# ZNF318 – Zinc finger protein 318, Homo sapiens [Q5VUA4] (entries 1 to 216 of 432)

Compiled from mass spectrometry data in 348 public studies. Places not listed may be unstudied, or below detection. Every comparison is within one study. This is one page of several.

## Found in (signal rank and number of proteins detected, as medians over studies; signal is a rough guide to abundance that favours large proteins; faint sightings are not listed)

• RC-K8 cells  #390 of 7800 (1 study)
• soleus muscle  #750 of 5800 (1 study)
• D283 Med cells  #1300 of 9600 (1 study)
• NCI-H929 cells  #1200 of 8500 (1 study)
• JJN-3 cells  #1200 of 8400 (1 study)
• BT-20 cells  #1300 of 8100 (1 study)
• OCI-Ly1 cells  #1300 of 7900 (1 study)
• cultured breast cell line  #1300 of 6900 (1 study)
• iPSC-derived neuronal cells  #1400 of 7600 (1 study)
• skeletal muscle fibers  #730 of 1900 (2 studies, 290 to 1200)
• iPSC-derived neural cells  #1600 of 8300 (1 study)
• LM2 cells  #1500 of 7400 (1 study)
• Kasumi-1 cells  #980 of 3000 (1 study)
• A673 cells  #1500 of 6300 (1 study)
• Mast97 cells  #2000 of 8700 (1 study)
• trophectoderm-like cells  #2000 of 8600 (1 study)
• MEL202 R625G-DEG cells  #1900 of 7900 (1 study)
• THP-1 macrophages (Homo sapiens with Vaccinia virus)  #1900 of 7200 (1 study)
• MAST109 cells  #2100 of 8700 (1 study)
• KBM-7 cells  #2000 of 7500 (1 study)
• testis  #1800 of 5700 (1 study)
• embryoid bodies  #2100 of 7200 (1 study)
• KCNR cells  #2300 of 8700 (1 study)
• NALM-6 cells  #2200 of 8100 (1 study)
• HFFF-TERT fibroblasts (Homo sapiens with Human betaherpesvirus 5)  #2100 of 7000 (2 studies, 1800 to 2400)
• KM12L4a cells  #1900 of 5600 (1 study)
• BE(2)-C cells  #2300 of 7400 (1 study)
• Hs 578T cells  #2000 of 5500 (1 study)
• cancer cell lines  #2300 of 6900 (2 studies, 1400 to 3200)
• Flp-In T-REx 293 cells  #2500 of 8300 (1 study)
• pancreatic cancer cells  #2000 of 5100 (2 studies, 1800 to 2200)
• iPSC-derived retinal pigment epithelium  #2400 of 7600 (1 study)
• U937 cells  #2200 of 5700 (4 studies, 1400 to 2800)
• cancer-associated fibroblasts  #2400 of 6400 (1 study)
• 293T cells  #2600 of 7600 (1 study)
• TT cells  #2700 of 8100 (1 study)
• 293T cells (Homo sapiens with Severe acute respiratory syndrome coronavirus 2)  #2600 of 7600 (1 study)
• SK-MEL-28 cells  #3200 of 11000 (1 study)
• N/TERT-1 keratinocytes  #2600 of 6900 (1 study)
• aortic endothelial cells  #2900 of 8600 (1 study)
• brain endothelial cells  #2900 of 8500 (1 study)
• COR-L24 cells  #2900 of 8500 (1 study)
• embryonic stem cells  #2800 of 8000 (4 studies, 1800 to 3300)
• 1321N1 cells  #3300 of 11000 (1 study)
• DAOY cells  #2700 of 7000 (1 study)
• 22Rv1 cells  #2600 of 6300 (2 studies, 2300 to 2900)
• U1 cells (Homo sapiens with Human immunodeficiency virus 1)  #2600 of 6400 (1 study)
• Huh7 xenograft tumor (Homo sapiens with Mus musculus)  #2200 of 4400 (1 study)
• LS180 cells  #3400 of 11000 (1 study)
• fibroblasts (Homo sapiens with Human betaherpesvirus 5)  #2700 of 6900 (1 study)
• K029A cells  #2700 of 6600 (1 study)
• KYSE-270 cells  #3000 of 8300 (1 study)
• lung endothelial cells  #3100 of 8500 (1 study)
• MDA-MB-468 cells  #3100 of 8800 (2 studies, 3000 to 3300)
• kidney endothelial cells  #3100 of 8500 (1 study)
• DKFZ-BT66 cells  #2600 of 5700 (1 study)
• Huh7 cells (Homo sapiens with Severe acute respiratory syndrome coronavirus 2)  #3000 of 7600 (1 study)
• T-REx-293 cells  #3300 of 8900 (1 study)
• SU.86.86 cells  #3100 of 7900 (1 study)
• DKFZ-BT40 cells  #2600 of 5600 (1 study)
• liver endothelial cells  #3200 of 8400 (1 study)
• K562 cells  #2900 of 6900 (14 studies, middle half 2400 to 3400)
• VL-17A cells  #2800 of 6100 (1 study)
• HFFF-TERT fibroblasts (Homo sapiens with human cytomegalovirus)  #2700 of 5800 (1 study)
• colorectal cancer organoids  #2800 of 6200 (1 study)
• TIG-3 cells  #3000 of 6700 (1 study)
• OVCAR-8 cells  #2900 of 6300 (2 studies, 1700 to 4100)
• MD55A3 cells  #3200 of 7700 (1 study)
• mammary xenograft tumor (Homo sapiens with Mus musculus)  #3300 of 8100 (1 study)
• SCC13 cells  #2400 of 4400 (1 study)
• Flp-In 293 cells  #3200 of 7700 (1 study)
• HEK293T cells  #2900 of 6300 (23 studies, middle half 2500 to 3700)
• cardiac endothelial cells  #3400 of 8400 (1 study)
• low-grade serous ovarian carcinoma cell lines  #2700 of 5500 (1 study)
• blastocyst  #2800 of 5800 (1 study)
• articular chondrocytes  #3200 of 7200 (1 study)
• BeWo b30 cells  #2400 of 4000 (1 study)
• HCT116 cells  #3600 of 9000 (3 studies, 2700 to 4300)
• Ramos cells  #3100 of 6700 (2 studies, 3000 to 3300)
• T-ALL cells  #3300 of 7500 (1 study)
• SNU-C5 cells (Homo sapiens with Escherichia coli)  #3600 of 9100 (1 study)
• U2OS cells  #3300 of 7600 (7 studies, 2200 to 5600)
• HEK293 cells  #3200 of 7100 (27 studies, middle half 2300 to 3800)
• NB1 cells  #3600 of 8300 (2 studies, 2300 to 4900)
• SNU-C5 cells  #3500 of 8000 (1 study)
• naive pluripotent stem cells  #2600 of 4300 (1 study)
• PANC-1 cells  #3500 of 7800 (3 studies, 1800 to 5200)
• A549 cells (Homo sapiens with Influenza B virus)  #2900 of 5300 (1 study)
• induced pluripotent stem cells  #3500 of 7800 (9 studies, middle half 3500 to 4300)
• SH-SY5Y cells  #3500 of 7500 (11 studies, middle half 2600 to 4300)
• MRC-5 cells (Homo sapiens with Simian adenovirus Y25 with Severe acute respiratory syndrome coronavirus 2)  #3100 of 5900 (1 study)
• HEK293T cells (Homo sapiens with Severe acute respiratory syndrome coronavirus 2)  #2900 of 5200 (1 study)
• HT-1080 cells  #3700 of 8500 (2 studies, 3500 to 4000)
• HMC3 cells  #3600 of 8100 (2 studies, 3500 to 3800)
• SW1990 cells  #3400 of 7000 (1 study)
• tumor  #3200 of 6200 (1 study)
• blood outgrowth endothelial cells  #3700 of 8300 (1 study)
• GSC456 glioblastoma stem cells  #3400 of 7000 (1 study)
• 1BR3-hTERT cells  #3500 of 7400 (1 study)
• OCI-AML2 cells  #3000 of 5200 (2 studies, 2200 to 3800)
• OPM-2 cells  #3700 of 8100 (1 study)
• ARPE-19 cells  #3800 of 8300 (1 study)
• fibroblasts (Homo sapiens with Murine respirovirus)  #3500 of 7300 (1 study)
• MCF7 cells  #3500 of 7300 (10 studies, middle half 2900 to 4300)
• H460 cells  #3400 of 6500 (1 study)
• GAMG cells  #3500 of 7000 (2 studies, 3100 to 3800)
• MRC-5 cells  #3200 of 5900 (1 study)
• SNU-423 cells  #3400 of 6600 (1 study)
• SUM159PT cells  #3400 of 6800 (2 studies, 3100 to 3800)
• Merkel cell carcinoma xenograft tumor (Homo sapiens with Mus musculus)  #4300 of 11000 (1 study)
• fibroblasts  #3500 of 7000 (2 studies)
• RKO cells  #3500 of 7000 (3 studies, 3300 to 4400)
• Huh7 cells  #3900 of 8700 (4 studies, 3000 to 6300)
• Burkitt lymphoma tumor  #2900 of 4900 (1 study)
• iPSC-derived cardiomyocytes  #4400 of 11000 (1 study)
• SCaBER cells  #3100 of 5400 (1 study)
• Hep3B2.1-7 cells  #3400 of 6600 (1 study)
• VCaP cells  #3400 of 6300 (2 studies, 2500 to 4200)
• renal proximal tubular epithelial cells  #3700 of 7500 (1 study)
• induced hepatocytes  #3200 of 5900 (1 study)
• peripheral blood mononuclear cells  #3200 of 5700 (2 studies, 2800 to 3600)
• medulloblastoma  #3900 of 8200 (1 study)
• foreskin fibroblasts  #3600 of 7200 (1 study)
• mesenchymal stem cells  #3600 of 6900 (2 studies, 3400 to 3700)
• SK-N-BE(2) cells (Homo sapiens with Human alphaherpesvirus 3)  #3200 of 5600 (1 study)
• medulloblastoma tumor  #3900 of 8300 (1 study)
• NCI-H660 cells  #4200 of 9500 (1 study)
• A2780 cells  #3800 of 7600 (2 studies, 2300 to 5200)
• HPAC cells  #3400 of 6100 (1 study)
• lentoid bodies  #4100 of 8700 (1 study)
• HUVEC  #4200 of 8900 (2 studies, 2400 to 5900)
• BT-549 cells  #3700 of 7000 (3 studies, 2600 to 4700)
• Panc 10.05 cells  #3300 of 5500 (1 study)
• iPSC-derived neurons  #4000 of 8100 (3 studies, 3000 to 5600)
• ovarian clear cell carcinoma cells  #3500 of 6100 (1 study)
• LNCaP cells  #3900 of 7600 (2 studies, 3700 to 4100)
• MIA PaCa-2 cells  #3500 of 6100 (3 studies, 3000 to 3900)
• EOL-1 cells  #3400 of 5900 (1 study)
• T47D cells  #3400 of 5800 (2 studies, 2400 to 4400)
• MOLT-4 cells  #3200 of 5000 (1 study)
• BT-474 cells  #3900 of 7300 (2 studies, 2700 to 5000)
• SaOS-2 cells  #3400 of 5400 (2 studies, 2500 to 4200)
• HAP1 cells  #3900 of 7200 (8 studies, middle half 3400 to 4200)
• RCC4 cells  #3700 of 6300 (1 study)
• GP2d cells  #3600 of 6200 (1 study)
• iPSC-derived microglia  #3800 of 6700 (2 studies, 3000 to 4600)
• CD34+ hematopoietic stem/progenitor cells  #3900 of 7000 (1 study)
• luminal progenitor cells  #3600 of 5800 (1 study)
• PNT1A cells  #3400 of 5300 (1 study)
• LNCaP AI cells  #3800 of 6700 (1 study)
• induced neurons  #4100 of 7600 (3 studies, 3700 to 4400)
• Calu-3 cells (Homo sapiens with Severe acute respiratory syndrome coronavirus 2)  #4100 of 7400 (1 study)
• CD4+ T cells  #4200 of 7700 (2 studies, 3000 to 5300)
• THP-1 cells  #3700 of 6100 (7 studies, 1600 to 4200)
• KM12 cells  #3500 of 5500 (2 studies, 2800 to 4200)
• PC-3 cells  #4100 of 7500 (3 studies, 1900 to 4500)
• renal proximal tubular epithelial cells (Homo sapiens with BK polyomavirus)  #4100 of 7500 (1 study)
• Ishikawa cells  #3900 of 6800 (1 study)
• MCF7 and T47D cells  #4100 of 7400 (1 study)
• HepG2 cells  #4200 of 7700 (9 studies, middle half 2400 to 4400)
• gastric cancer cell lines  #4200 of 7500 (1 study)
• pelvis bone marrow  #3600 of 5500 (1 study)
• HEK293 Flp-In cells  #4400 of 8400 (1 study)
• prostate cancer cells  #4400 of 8400 (2 studies, 3500 to 5400)
• MDA-MB-231 cells  #4100 of 7000 (9 studies, middle half 3300 to 4800)
• fibroblasts (Homo sapiens with human cytomegalovirus)  #4000 of 6600 (1 study)
• glioma stem cells  #4500 of 8500 (2 studies, 4200 to 4900)
• HaCaT cells (Homo sapiens with Human alphaherpesvirus 1)  #3700 of 5800 (1 study)
• hESC-derived organoids  #4200 of 7200 (1 study)
• urothelial cells  #4300 of 7500 (1 study)
• A549-hACE2 cells  #4100 of 6700 (1 study)
• A431 cells  #4400 of 8000 (2 studies, 3800 to 5000)
• Jurkat cells  #4400 of 7700 (5 studies, 1300 to 4800)
• SK-N-BE(2) cells  #4000 of 6600 (2 studies, 3000 to 5100)
• LP-1 cells  #4500 of 8100 (1 study)
• osteosarcoma cells  #4200 of 7100 (1 study)
• HaCaT cells  #4600 of 8400 (3 studies, 3600 to 5500)
• A549-hACE2 cells (Homo sapiens with Severe acute respiratory syndrome coronavirus 2)  #4100 of 6700 (1 study)
• EGI-1 cells  #3800 of 5800 (1 study)
• HT-29 cells  #4800 of 9100 (3 studies, 3900 to 5700)
• urothelial cells (Homo sapiens with BK polyomavirus)  #4400 of 7500 (1 study)
• KM12SM cells  #4100 of 6700 (1 study)
• kidney tubular epithelial cells  #4900 of 9200 (1 study)
• NCI-H2030 cells  #4000 of 6200 (1 study)
• MOLM-13 cells  #4400 of 7600 (2 studies, 4100 to 4800)
• SW480 cells  #4500 of 7900 (3 studies, 4000 to 4800)
• A-498 cells  #4400 of 7400 (1 study)
• pericytes (Homo sapiens with Severe acute respiratory syndrome coronavirus 2)  #4100 of 6500 (1 study)
• IMR-90 cells  #4600 of 8100 (1 study)
• neural progenitor cells  #4500 of 7500 (2 studies, 4000 to 5000)
• colon organoids  #4500 of 7500 (1 study)
• lymphoma cell lines  #5000 of 9100 (1 study)
• ovarian tumor  #4500 of 7300 (1 study)
• glioblastoma cells  #4400 of 7200 (1 study)
• A549 cells  #4600 of 7700 (10 studies, middle half 3700 to 4700)
• Huh7 cells (Homo sapiens with MERS coronavirus)  #4400 of 6900 (1 study)
• head and neck squamous cell carcinoma tumor  #5100 of 9200 (1 study)
• WM239A cells  #4500 of 7200 (1 study)
• iPSC-derived cardiac cells  #4400 of 6800 (1 study)
• SKOV3-IP1 cells  #4200 of 6300 (1 study)
• SW620 cells  #4600 of 7300 (2 studies, 4500 to 4700)
• pericytes (Homo sapiens with Human immunodeficiency virus 1 with Severe acute respiratory syndrome coronavirus 2)  #4300 of 6500 (1 study)
• A549 cells (Homo sapiens with Influenza A virus)  #5000 of 8800 (2 studies, 3900 to 6200)
• OECM-1 cells  #4400 of 6700 (1 study)
• A549 cells (Homo sapiens with Simian adenovirus Y25 with Severe acute respiratory syndrome coronavirus 2)  #4300 of 6400 (1 study)
• KM12C cells  #4500 of 6800 (1 study)
• HFFF2 cells (Homo sapiens with Human betaherpesvirus 5)  #4500 of 6800 (1 study)
• pancreas  #4300 of 6200 (1 study)
• A375 cells  #5000 of 8000 (4 studies, 2700 to 5500)
• QBI-293 cells  #4700 of 7000 (1 study)
• bone marrow mesenchymal stem cells  #4800 of 7100 (1 study)
• Ewing sarcoma cells  #4900 of 7300 (1 study)
• pancreatic islets  #4800 of 6900 (1 study)
• iPSC-derived dopaminergic neurons  #5400 of 8800 (1 study)
• retinal pigment epithelium  #4900 of 7100 (1 study)
• NCI-H1568 cells  #5000 of 7200 (1 study)